**Caenorhabditis elegans Methyl-CpG BinDing protein (mbd-2)**

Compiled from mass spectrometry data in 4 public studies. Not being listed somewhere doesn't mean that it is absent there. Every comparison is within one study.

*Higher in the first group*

day 6 vs day 0, wild type [insoluble protein aggregates from Caenorhabditis elegans]: 2.8× (n=3)
day 5 vs day 1 of adulthood, wild type [whole adult C. elegans worms]: 5.3× (n=4)
day 15 vs day 1 of adulthood, wild type [whole adult C. elegans worms]: 13× (n=4)
adult day 12 vs adult day 2, both control RNAi [whole adult Caenorhabditis elegans worms fed E. coli HT115]: 2.1× (n=5)

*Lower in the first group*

added Sip1 vs no added chaperone [insoluble fraction of lysate from non-synchronized hsp-17 deletion Caenorhabditis elegans heated at 37 °C]: 3× (n=4)
daf-2(e1370) vs wild type, both at day 15 of adulthood [whole adult C. elegans worms]: 26× (n=4)